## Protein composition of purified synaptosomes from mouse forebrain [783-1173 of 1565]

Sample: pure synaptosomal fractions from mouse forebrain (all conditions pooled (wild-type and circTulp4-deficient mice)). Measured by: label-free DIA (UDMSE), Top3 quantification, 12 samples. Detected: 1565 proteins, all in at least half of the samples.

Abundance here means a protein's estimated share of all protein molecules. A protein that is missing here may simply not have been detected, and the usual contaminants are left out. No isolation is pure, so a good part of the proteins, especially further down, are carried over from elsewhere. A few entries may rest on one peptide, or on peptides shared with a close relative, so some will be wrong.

| gene | abundance (%) | found in | annotated in |
| --- | --- | --- | --- |
| Dctn1 | 0.021 | 12/12 | cytoplasm and cytoskeleton |
| Mff | 0.021 | 12/12 | mitochondrion and peroxisome |
| Ahcyl2 | 0.021 | 12/12 | cytoplasm and microsome |
| Tst | 0.021 | 12/12 | mitochondrion |
| Ppid | 0.021 | 12/12 | cytoplasm and nucleus |
| Acot9 | 0.021 | 12/12 | mitochondrion |
| Tprg1l | 0.021 | 12/12 | cytoplasmic vesicle and secretory vesicle |
| Epdr1 | 0.021 | 12/12 | lysosome and secreted |
| Kif21a | 0.021 | 11/12 | cytoplasm and cytoskeleton |
| Hyou1 | 0.021 | 10/12 | endoplasmic reticulum |
| Psap | 0.021 | 12/12 | secreted and lysosome |
| Esd | 0.021 | 12/12 | cytoplasm and cytoplasmic vesicle |
| Aldh1b1 | 0.021 | 12/12 | mitochondrion |
| Mtch1 | 0.021 | 12/12 | mitochondrion |
| Cep290 | 0.021 | 11/12 | cytoplasm and cytoskeleton |
| Gnas | 0.021 | 12/12 | cell membrane and apical cell membrane |
| Gk | 0.021 | 12/12 | mitochondrion and nucleus |
| Gja1 | 0.02 | 12/12 | cell membrane and cell junction |
| Slc25a1 | 0.02 | 12/12 | mitochondrion |
| Prxl2a | 0.02 | 12/12 | cytoplasm and secreted |
| Sod1 | 0.02 | 12/12 | cytoplasm and nucleus |
| Dlg3 | 0.02 | 12/12 |  |
| Cadm4 | 0.02 | 12/12 | membrane |
| Cnr1 | 0.02 | 10/12 | cell membrane and mitochondrion |
| Gnal | 0.02 | 12/12 | cell membrane |
| Tpd52l2 | 0.02 | 12/12 |  |
| Timm50 | 0.02 | 12/12 | mitochondrion |
| Lin7c | 0.02 | 12/12 | cell membrane and basolateral cell membrane |
| Ap3b2 | 0.02 | 12/12 | cytoplasmic vesicle and clathrin-coated vesicle membrane |
| Ap3d1 | 0.02 | 12/12 | cytoplasm and Golgi |
| Acad9 | 0.02 | 12/12 | mitochondrion |
| Kcnab2 | 0.02 | 12/12 | cytoplasm and membrane |
| Brk1 | 0.02 | 12/12 | cytoplasm and cytoskeleton |
| Tomm22 | 0.02 | 12/12 | mitochondrion |
| Grb2 | 0.02 | 12/12 | nucleus and cytoplasm |
| Rufy3 | 0.02 | 12/12 | cytoplasm and endomembrane system |
| Map1lc3b | 0.02 | 11/12 | cytoplasmic vesicle and autophagosome membrane |
| Spr | 0.02 | 12/12 | cytoplasm |
| Srr | 0.02 | 12/12 |  |
| Slc25a23 | 0.02 | 12/12 | mitochondrion |
| Synpo | 0.02 | 12/12 | cytoplasm and cytoskeleton |
| Cyb5a | 0.02 | 12/12 | endoplasmic reticulum and microsome membrane |
| Add3 | 0.02 | 12/12 | cytoplasm and cytoskeleton |
| Rad23b | 0.02 | 12/12 | nucleus and cytoplasm |
| Hadh | 0.02 | 12/12 | mitochondrion and nucleus |
| Lypla2 | 0.02 | 11/12 | cytoplasm |
| Vat1 | 0.019 | 12/12 | cytoplasm and mitochondrion |
| Pip4k2a | 0.019 | 12/12 | cell membrane and nucleus |
| Hibch | 0.019 | 12/12 | mitochondrion |
| Slc2a1 | 0.019 | 10/12 | cell membrane and photoreceptor inner segment |
| Psmb3 | 0.019 | 12/12 | cytoplasm and nucleus |
| Sars1 | 0.019 | 12/12 | cytoplasm and nucleus |
| Tomm40 | 0.019 | 12/12 | mitochondrion |
| Ppp1r1b | 0.019 | 12/12 | cytoplasm |
| Aars1 | 0.019 | 11/12 | cytoplasm and nucleus |
| Hdhd2 | 0.019 | 12/12 |  |
| Sacs | 0.019 | 7/12 | cytoplasm |
| Hpcal1 | 0.019 | 12/12 | membrane |
| Ppm1h | 0.019 | 12/12 | nucleus and cytoplasm |
| Psmb5 | 0.019 | 12/12 | cytoplasm and nucleus |
| Ddx25 | 0.019 | 7/12 | cytoplasm and nucleus |
| Adh5 | 0.019 | 12/12 | cytoplasm |
| Nnt | 0.019 | 9/12 | mitochondrion |
| Ptprs | 0.019 | 12/12 | cell membrane and cell projection |
| Kif2a | 0.019 | 12/12 | cytoplasm and cytoskeleton |
| Ptpa | 0.019 | 12/12 | cytoplasm and nucleus |
| Naxe | 0.019 | 12/12 | mitochondrion and secreted |
| Fabp3 | 0.019 | 12/12 | cytoplasm |
| Rhot1 | 0.019 | 12/12 | mitochondrion |
| Tfam | 0.019 | 12/12 | mitochondrion and nucleus |
| Wars1 | 0.019 | 12/12 | cytoplasm |
| Sccpdh | 0.019 | 12/12 |  |
| Lta4h | 0.019 | 12/12 | cytoplasm |
| Smap1 | 0.019 | 12/12 | cell membrane |
| Ppib | 0.019 | 12/12 | endoplasmic reticulum and melanosome |
| Atp1b3 | 0.019 | 12/12 | apical cell membrane and basolateral cell membrane |
| Gnb4 | 0.019 | 12/12 |  |
| Mtarc2 | 0.018 | 12/12 | mitochondrion and peroxisome |
| Acat2 | 0.018 | 12/12 | cytoplasm and cytosol |
| Hspa2 | 0.018 | 12/12 | cytoplasm and cytoskeleton |
| Cdh13 | 0.018 | 10/12 | cell membrane and cytoplasm |
| Adam23 | 0.018 | 11/12 | cell membrane and secreted |
| Stx7 | 0.018 | 12/12 | early endosome membrane |
| Slc17a6 | 0.018 | 12/12 | cytoplasmic vesicle and secretory vesicle |
| Nptxr | 0.018 | 12/12 | membrane |
| Gphn | 0.018 | 12/12 | postsynaptic cell membrane and cell membrane |
| Dtd1 | 0.018 | 12/12 | nucleus and cytoplasm |
| Psma6 | 0.018 | 12/12 | cytoplasm and nucleus |
| Cdipt | 0.018 | 12/12 | endoplasmic reticulum and cell membrane |
| Cyb5r1 | 0.018 | 12/12 | membrane |
| Wdr37 | 0.018 | 12/12 | cytoplasm and nucleus |
| Myl12b | 0.018 | 12/12 |  |
| Nrxn1 | 0.018 | 12/12 | presynaptic cell membrane |
| Scamp3 | 0.018 | 12/12 | membrane |
| Coq9 | 0.018 | 12/12 | mitochondrion |
| Prkce | 0.018 | 12/12 | cytoplasm and cytoskeleton |
| Ppp2r5e | 0.018 | 12/12 | cytoplasm |
| Ddt | 0.018 | 12/12 | cytoplasm |
| Ntrk2 | 0.018 | 12/12 | cell membrane and endosome membrane |
| Mtx2 | 0.018 | 12/12 | mitochondrion |
| Pcyox1 | 0.018 | 11/12 | lysosome |
| Prxl2b | 0.018 | 12/12 | cytoplasm and cytosol |
| Ptprd | 0.018 | 12/12 | membrane |
| Atad1 | 0.018 | 12/12 | mitochondrion and peroxisome |
| Vps26b | 0.018 | 12/12 | cytoplasm and membrane |
| Caskin1 | 0.018 | 12/12 | cytoplasm |
| Rock2 | 0.018 | 11/12 | cytoplasm and cell membrane |
| Sec22b | 0.018 | 12/12 | endoplasmic reticulum and Golgi |
| Ppp5c | 0.017 | 12/12 | nucleus and cytoplasm |
| Mtfr1l | 0.017 | 11/12 | mitochondrion |
| Sgta | 0.017 | 12/12 | cytoplasm and nucleus |
| Cyb5r3 | 0.017 | 12/12 | endoplasmic reticulum and mitochondrion |
| Micos13 | 0.017 | 12/12 | mitochondrion |
| Gria3 | 0.017 | 12/12 | cell membrane and postsynaptic cell membrane |
| Atic | 0.017 | 12/12 | cytoplasm and cytosol |
| Atp2a3 | 0.017 | 12/12 | endoplasmic reticulum and sarcoplasmic reticulum membrane |
| Rab18 | 0.017 | 12/12 | endoplasmic reticulum and Golgi |
| Lgalsl | 0.017 | 12/12 |  |
| Hmcn1 | 0.017 | 8/12 | secreted and extracellular space |
| Pdk2 | 0.017 | 12/12 | mitochondrion |
| Ppm1e | 0.017 | 12/12 | nucleus and cytoplasm |
| Ppa2 | 0.017 | 12/12 | mitochondrion |
| Eps15l1 | 0.017 | 12/12 | cell membrane and nucleus |
| App | 0.017 | 12/12 | cell membrane and membrane |
| Kctd16 | 0.017 | 12/12 | presynaptic cell membrane and postsynaptic cell membrane |
| Ppp1r9b | 0.017 | 12/12 | cytoplasm and cytoskeleton |
| Cacna2d1 | 0.017 | 12/12 | membrane and cell membrane |
| Kcna2 | 0.017 | 12/12 | cell membrane and membrane |
| Fech | 0.017 | 12/12 | mitochondrion |
| Idh1 | 0.017 | 12/12 | cytoplasm and cytosol |
| Gabra1 | 0.017 | 12/12 | postsynaptic cell membrane and cell membrane |
| Acadsb | 0.017 | 7/12 | mitochondrion |
| Crk | 0.017 | 12/12 | cytoplasm and cell membrane |
| Tollip | 0.017 | 12/12 | cytoplasm and endosome |
| Tomm5 | 0.017 | 9/12 | mitochondrion |
| Lingo1 | 0.017 | 11/12 | cell membrane |
| Arf4 | 0.017 | 10/12 | Golgi and membrane |
| Gabrb3 | 0.017 | 12/12 | postsynaptic cell membrane and cell membrane |
| Psma1 | 0.017 | 12/12 | cytoplasm and nucleus |
| Tmem11 | 0.017 | 11/12 | mitochondrion |
| Ap3m2 | 0.017 | 12/12 | Golgi and cytoplasmic vesicle membrane |
| Pld3 | 0.017 | 10/12 | endoplasmic reticulum and lysosome |
| Shisa4 | 0.017 | 12/12 | membrane |
| Fam136a | 0.017 | 10/12 |  |
| Ociad1 | 0.017 | 12/12 | endosome |
| S100a1 | 0.017 | 12/12 | cytoplasm and sarcoplasmic reticulum |
| Psmb2 | 0.017 | 12/12 | cytoplasm and nucleus |
| Dnaja1 | 0.016 | 12/12 | membrane and cytoplasm |
| Sh3gl1 | 0.016 | 12/12 | cytoplasm and early endosome membrane |
| Txnl1 | 0.016 | 12/12 | cytoplasm and nucleus |
| Plpbp | 0.016 | 12/12 |  |
| Kras | 0.016 | 12/12 | cell membrane and endomembrane system |
| Tln2 | 0.016 | 10/12 | cytoplasm and cell junction |
| Stx12 | 0.016 | 12/12 | endosome membrane and Golgi |
| Stmn1 | 0.016 | 12/12 | cytoplasm and cytoskeleton |
| Glrx5 | 0.016 | 12/12 | mitochondrion |
| Ogt | 0.016 | 11/12 | cytoplasm and nucleus |
| Psmb6 | 0.016 | 12/12 | cytoplasm and nucleus |
| Pde1a | 0.016 | 12/12 | cell projection and cilium |
| Cops4 | 0.016 | 12/12 | cytoplasm and nucleus |
| Map2k4 | 0.016 | 12/12 | cytoplasm and nucleus |
| Lamp1 | 0.016 | 12/12 | lysosome and endosome membrane |
| Abr | 0.016 | 10/12 | cell projection and dendritic spine |
| Dlg2 | 0.016 | 12/12 | cell membrane and postsynaptic density |
| Sptb | 0.016 | 12/12 | cytoplasm and cytoskeleton |
| Ctnna1 | 0.016 | 12/12 | cytoplasm and cytoskeleton |
| Herc2 | 0.016 | 11/12 | cytoplasm and cytoskeleton |
| Psma7 | 0.016 | 12/12 | cytoplasm and nucleus |
| Fahd1 | 0.016 | 12/12 | mitochondrion and cytoplasm |
| Timm44 | 0.016 | 12/12 | mitochondrion |
| Chmp4b | 0.016 | 12/12 | cytoplasm and cytosol |
| Slc25a18 | 0.016 | 12/12 | mitochondrion |
| Nlgn3 | 0.015 | 12/12 | cell membrane and synapse |
| Aldh1a1 | 0.015 | 12/12 | cytoplasm and cytosol |
| Tmem30a | 0.015 | 12/12 | membrane and cell membrane |
| Ppp2cb | 0.015 | 12/12 | cytoplasm and nucleus |
| Nars1 | 0.015 | 12/12 | cytoplasm |
| Blmh | 0.015 | 12/12 | cytoplasm and cytoplasmic granule |
| Flot2 | 0.015 | 12/12 | cell membrane and membrane |
| Mcee | 0.015 | 12/12 | mitochondrion |
| Lap3 | 0.015 | 12/12 | cytoplasm |
| Prkca | 0.015 | 12/12 | cytoplasm and cell membrane |
| Naxd | 0.015 | 12/12 | mitochondrion |
| Eloc | 0.015 | 12/12 | nucleus |
| Fbxo2 | 0.015 | 12/12 | cytoplasm and microsome membrane |
| Actn4 | 0.015 | 12/12 | nucleus and cytoplasm |
| Syt7 | 0.015 | 12/12 | cell membrane and presynaptic cell membrane |
| Mtfp1 | 0.015 | 12/12 | mitochondrion |
| Epha4 | 0.015 | 12/12 | cell membrane and cell projection |
| Rplp0 | 0.015 | 12/12 | nucleus and cytoplasm |
| Eif4b | 0.015 | 12/12 |  |
| Scp2 | 0.015 | 11/12 | cytoplasm and peroxisome |
| Psma2 | 0.015 | 12/12 | cytoplasm and nucleus |
| Gsk3b | 0.015 | 12/12 | cytoplasm and nucleus |
| Mfn2 | 0.015 | 12/12 | mitochondrion |
| Efr3b | 0.015 | 10/12 | cell membrane and cytoplasm |
| Nebl | 0.015 | 12/12 | cytoplasm |
| Rpl23 | 0.015 | 12/12 | cytoplasm |
| Mapk10 | 0.015 | 12/12 | cytoplasm and membrane |
| Gria1 | 0.015 | 12/12 | cell membrane and endoplasmic reticulum |
| Rab21 | 0.015 | 12/12 | endoplasmic reticulum and Golgi |
| Nap1l4 | 0.015 | 12/12 | nucleus and cytoplasm |
| Pgp | 0.015 | 12/12 |  |
| Pls3 | 0.015 | 10/12 | cytoplasm |
| Mpst | 0.015 | 12/12 | cytoplasm and mitochondrion |
| Hsd17b4 | 0.015 | 12/12 | peroxisome |
| Rpl7 | 0.014 | 9/12 | cytoplasm |
| Stag1 | 0.014 | 11/12 | nucleus and chromosome |
| Gna13 | 0.014 | 12/12 | membrane and melanosome |
| Ppp4c | 0.014 | 9/12 | cytoplasm and nucleus |
| Pde1b | 0.014 | 12/12 | cytoplasm and cytosol |
| Ggt7 | 0.014 | 6/12 | membrane |
| Csnk2b | 0.014 | 12/12 | nucleus |
| Pak3 | 0.014 | 12/12 | cytoplasm |
| Rab8b | 0.014 | 12/12 | cell membrane and cytoplasmic vesicle |
| Ncs1 | 0.014 | 10/12 | Golgi and postsynaptic density |
| Decr1 | 0.014 | 12/12 | mitochondrion |
| Plxna4 | 0.014 | 9/12 | cell membrane |
| Pdp1 | 0.014 | 7/12 | mitochondrion |
| Rogdi | 0.014 | 12/12 | nucleus and presynapse |
| Numbl | 0.014 | 9/12 | cytoplasm |
| Mapre1 | 0.014 | 12/12 | cytoplasm and cytoskeleton |
| Synj2bp | 0.014 | 12/12 | mitochondrion and cytoplasm |
| Pacs1 | 0.014 | 9/12 | Golgi |
| Pdcd6ip | 0.014 | 11/12 | cytoplasm and cytosol |
| Rcn2 | 0.014 | 12/12 | endoplasmic reticulum |
| Cdk5 | 0.014 | 12/12 | nucleus and cytoplasm |
| Coro1c | 0.014 | 12/12 | cell membrane and cell projection |
| Marcksl1 | 0.014 | 12/12 | cytoplasm and cytoskeleton |
| Ank3 | 0.014 | 12/12 | cytoplasm and cytoskeleton |
| Stoml2 | 0.014 | 12/12 | cell membrane and mitochondrion |
| Snx12 | 0.014 | 12/12 | membrane |
| Tpd52 | 0.014 | 12/12 |  |
| Mapk3 | 0.014 | 12/12 | cytoplasm and nucleus |
| Arl6ip5 | 0.014 | 11/12 | endoplasmic reticulum and cell membrane |
| Gpd1 | 0.014 | 12/12 | cytoplasm |
| Cops2 | 0.014 | 11/12 | cytoplasm and nucleus |
| Isoc2a | 0.013 | 11/12 | cytoplasm and nucleus |
| Gstm7 | 0.013 | 12/12 | cytoplasm |
| Coro1b | 0.013 | 11/12 | cytoplasm and cytoskeleton |
| Psmb7 | 0.013 | 11/12 | cytoplasm and nucleus |
| Psma3 | 0.013 | 10/12 | cytoplasm and nucleus |
| Picalm | 0.013 | 12/12 | cell membrane and membrane |
| Prkar1a | 0.013 | 11/12 | cell membrane |
| Acyp1 | 0.013 | 11/12 |  |
| Lrrc57 | 0.013 | 10/12 | membrane |
| Hkdc1 | 0.013 | 12/12 | cytoplasm and mitochondrion |
| Psmb4 | 0.013 | 12/12 | cytoplasm and nucleus |
| Lactb | 0.013 | 7/12 | mitochondrion |
| Tsfm | 0.013 | 11/12 | mitochondrion |
| Nrap | 0.013 | 8/12 |  |
| Praf2 | 0.013 | 9/12 | endosome membrane |
| Pgd | 0.013 | 12/12 | cytoplasm |
| Stxbp5 | 0.013 | 9/12 | cytoplasm and cell membrane |
| Mecr | 0.013 | 11/12 | mitochondrion |
| Gsta4 | 0.013 | 12/12 | cytoplasm |
| Timm29 | 0.013 | 12/12 | mitochondrion |
| Ak5 | 0.013 | 9/12 | cytoplasm |
| Olfm1 | 0.013 | 10/12 | secreted and synapse |
| Pabpc1 | 0.013 | 12/12 | cytoplasm and stress granule |
| Smg1 | 0.013 | 7/12 | nucleus and cytoplasm |
| Rasal1 | 0.013 | 11/12 |  |
| Relch | 0.013 | 8/12 | recycling endosome and Golgi |
| Pals2 | 0.013 | 12/12 | membrane |
| Endod1 | 0.013 | 12/12 | secreted |
| Pmpca | 0.013 | 9/12 | mitochondrion |
| Arf6 | 0.013 | 12/12 | cytoplasm and cytosol |
| Kctd12 | 0.013 | 12/12 | presynaptic cell membrane and postsynaptic cell membrane |
| Cops3 | 0.013 | 12/12 | cytoplasm and nucleus |
| Tpm2 | 0.012 | 9/12 | cytoplasm and cytoskeleton |
| Rheb | 0.012 | 9/12 | endomembrane system and lysosome |
| Nudc | 0.012 | 12/12 | cytoplasm and cytoskeleton |
| Acadm | 0.012 | 10/12 | mitochondrion |
| Comtd1 | 0.012 | 12/12 | membrane |
| Ppp2r5c | 0.012 | 12/12 | nucleus and chromosome |
| Fis1 | 0.012 | 12/12 | mitochondrion and peroxisome |
| Stk39 | 0.012 | 10/12 | cytoplasm and nucleus |
| Pdk3 | 0.012 | 12/12 | mitochondrion |
| Rpl12 | 0.012 | 12/12 | cytoplasm |
| Snap47 | 0.012 | 12/12 | endomembrane system and cytoplasm |
| Cab39 | 0.012 | 12/12 | cytoplasm |
| Twf2 | 0.012 | 12/12 | cytoplasm and cytoskeleton |
| Gas7 | 0.012 | 12/12 | cytoplasm |
| Syt2 | 0.012 | 12/12 | cytoplasmic vesicle and secretory vesicle |
| Rap1gap | 0.012 | 10/12 | Golgi |
| Itpa | 0.012 | 9/12 | cytoplasm |
| Cyria | 0.012 | 12/12 | membrane |
| Sh3bgrl | 0.012 | 8/12 | cytoplasm and cytosol |
| Pip4k2c | 0.012 | 10/12 | endoplasmic reticulum and cytoplasm |
| Iscu | 0.012 | 11/12 | mitochondrion |
| Fkbp8 | 0.012 | 10/12 | mitochondrion |
| Rmdn3 | 0.012 | 12/12 | mitochondrion and cytoplasm |
| Sugt1 | 0.012 | 11/12 | cytoplasm and nucleus |
| Get3 | 0.012 | 12/12 | cytoplasm and endoplasmic reticulum |
| Ccny | 0.012 | 10/12 | cell membrane |
| Fxyd1 | 0.012 | 6/12 | cell membrane and sarcolemma |
| Pycr2 | 0.012 | 12/12 | cytoplasm and mitochondrion |
| Madd | 0.012 | 12/12 | cell membrane and cytoplasm |
| Akap7 | 0.012 | 10/12 | nucleus and cytoplasm |
| Pakap | 0.012 | 12/12 | apical cell membrane |
| Atp6v1e2 | 0.012 | 10/12 |  |
| Cul3 | 0.012 | 10/12 | nucleus and Golgi |
| Top2b | 0.012 | 11/12 | nucleus and nucleolus |
| Dnajc11 | 0.011 | 10/12 | mitochondrion |
| Fxyd6 | 0.011 | 8/12 | cell membrane |
| Mpi | 0.011 | 12/12 | cytoplasm |
| Ap1m1 | 0.011 | 11/12 | Golgi and cytoplasmic vesicle |
| Dbt | 0.011 | 11/12 | mitochondrion |
| Hsdl1 | 0.011 | 9/12 | mitochondrion |
| Gstz1 | 0.011 | 12/12 | cytoplasm |
| Dctn3 | 0.011 | 10/12 | cytoplasm and cytoskeleton |
| Tomm20 | 0.011 | 12/12 | mitochondrion |
| Clpp | 0.011 | 9/12 | mitochondrion |
| Hmgcl | 0.011 | 12/12 | mitochondrion and peroxisome |
| Mtcl3 | 0.011 | 8/12 | membrane |
| Ubqln1 | 0.011 | 12/12 | nucleus and cytoplasm |
| Glrx | 0.011 | 12/12 | cytoplasm |
| Nt5c | 0.011 | 11/12 | cytoplasm |
| Rpl35 | 0.011 | 10/12 | cytoplasm |
| Rpl5 | 0.011 | 12/12 | cytoplasm and nucleus |
| Nlgn2 | 0.011 | 12/12 | cell membrane and postsynaptic cell membrane |
| Mccc1 | 0.011 | 12/12 | mitochondrion |
| Snx2 | 0.011 | 10/12 | early endosome membrane and cell projection |
| Me1 | 0.011 | 11/12 | cytoplasm |
| Ndrg4 | 0.011 | 11/12 | cytoplasm and cytosol |
| Adk | 0.011 | 12/12 | nucleus and cytoplasm |
| Clasp2 | 0.011 | 12/12 | cytoplasm and cytoskeleton |
| Ahsa1 | 0.011 | 12/12 | cytoplasm and cytosol |
| Eif4a2 | 0.011 | 12/12 |  |
| Pacsin2 | 0.011 | 12/12 | cytoplasm and cytoskeleton |
| Vps26a | 0.011 | 12/12 | cytoplasm and endosome membrane |
| Twf1 | 0.011 | 11/12 | cytoplasm and cytoskeleton |
| Dync1li2 | 0.011 | 12/12 | cytoplasm and cytoskeleton |
| Astn1 | 0.011 | 7/12 | cell membrane and perikaryon |
| Rpl13 | 0.011 | 12/12 | cytoplasm |
| Fabp7 | 0.011 | 8/12 | cytoplasm |
| Tbc1d24 | 0.011 | 10/12 | cell membrane and cytoplasm |
| Me2 | 0.011 | 12/12 | mitochondrion |
| Wbp2 | 0.011 | 9/12 | cytoplasm and nucleus |
| Sh3glb1 | 0.011 | 12/12 | cytoplasm and Golgi |
| Msh3 | 0.011 | 11/12 |  |
| Rgs6 | 0.011 | 12/12 | cytoplasm and cytosol |
| Nipsnap3b | 0.011 | 12/12 | cytoplasm and cytosol |
| Erp29 | 0.01 | 10/12 | endoplasmic reticulum and melanosome |
| Kdm5a | 0.01 | 9/12 | nucleus and nucleolus |
| Pitpnb | 0.01 | 9/12 | Golgi and endoplasmic reticulum |
| Aldh9a1 | 0.01 | 12/12 | cytoplasm and cytosol |
| Rpl30 | 0.01 | 12/12 | cytoplasm |
| Nptx1 | 0.01 | 11/12 | secreted and cytoplasmic vesicle |
| Csnk2a2 | 0.01 | 11/12 | nucleus and cytoplasm |
| Klc2 | 0.01 | 11/12 | cytoplasm and cytoskeleton |
| Glrx3 | 0.01 | 12/12 | cytoplasm and cytosol |
| Tmed10 | 0.01 | 9/12 | endoplasmic reticulum and Golgi |
| Dync1i1 | 0.01 | 8/12 | cytoplasm and chromosome |
| Ube2m | 0.01 | 11/12 |  |
| Acaa1a | 0.01 | 12/12 | peroxisome |
| Psmc5 | 0.01 | 12/12 | cytoplasm and nucleus |
| Cacnb4 | 0.01 | 11/12 |  |
| Ass1 | 0.01 | 10/12 | cytoplasm and cytosol |
| Pck2 | 0.01 | 11/12 | mitochondrion |
| Capn2 | 0.01 | 11/12 | cytoplasm and cell membrane |
| Reln | 0.01 | 7/12 | secreted and extracellular space |
| Dnaja3 | 0.0099 | 10/12 | mitochondrion and cytoplasm |
| Ndufaf2 | 0.0099 | 11/12 | mitochondrion |
| Baiap2 | 0.0098 | 11/12 | cytoplasm and membrane |
| Ppp1r1a | 0.0098 | 8/12 |  |
| Gabarapl2 | 0.0098 | 12/12 | cytoplasmic vesicle and autophagosome |
| Paics | 0.0097 | 11/12 |  |
| Grhpr | 0.0097 | 12/12 |  |
| Acsf2 | 0.0097 | 10/12 | mitochondrion |
| Gps1 | 0.0097 | 11/12 | cytoplasm and nucleus |
| Tubb6 | 0.0096 | 12/12 | cytoplasm and cytoskeleton |
| Psmc3 | 0.0096 | 11/12 | cytoplasm and nucleus |
| Mog | 0.0096 | 8/12 | membrane |
| Purb | 0.0096 | 12/12 | nucleus |
| Rab12 | 0.0096 | 12/12 | recycling endosome membrane and lysosome |
| Rpl14 | 0.0095 | 10/12 | cytoplasm |
| Txnrd2 | 0.0095 | 10/12 | mitochondrion |
| Ssbp1 | 0.0095 | 12/12 | mitochondrion |
| Cpne5 | 0.0095 | 12/12 | perikaryon and cell projection |
| Mtx1 | 0.0095 | 12/12 | mitochondrion |
| Mthfd1l | 0.0095 | 9/12 | mitochondrion |
| Dhrs1 | 0.0095 | 12/12 | endoplasmic reticulum |
| Ap1g1 | 0.0094 | 8/12 | Golgi and cytoplasmic vesicle |
| Micu3 | 0.0094 | 11/12 | mitochondrion |
| Cyfip1 | 0.0094 | 12/12 | cytoplasm and perinuclear region |
| Mical3 | 0.0094 | 11/12 | cytoplasm and cell cortex |
| Rab3d | 0.0094 | 11/12 | cell membrane |
| Rpl18 | 0.0093 | 9/12 | cytoplasm and cytosol |
| Slc25a13 | 0.0093 | 12/12 | mitochondrion |
| Mapk8 | 0.0093 | 10/12 | cytoplasm and nucleus |